## Enolase (eno), Pseudomonas putida

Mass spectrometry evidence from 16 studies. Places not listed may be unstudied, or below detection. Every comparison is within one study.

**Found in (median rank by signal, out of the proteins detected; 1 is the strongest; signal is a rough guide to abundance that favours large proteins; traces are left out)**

- cultured cells; rank 120 of 2000 (15 studies, middle half 110 to 140)

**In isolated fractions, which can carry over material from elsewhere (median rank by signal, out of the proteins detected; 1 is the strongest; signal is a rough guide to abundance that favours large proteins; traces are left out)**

- cultured cells, culture medium; rank 88 of 470 (1 study)
- cultured cells, membranes; rank 370 of 2400 (1 study)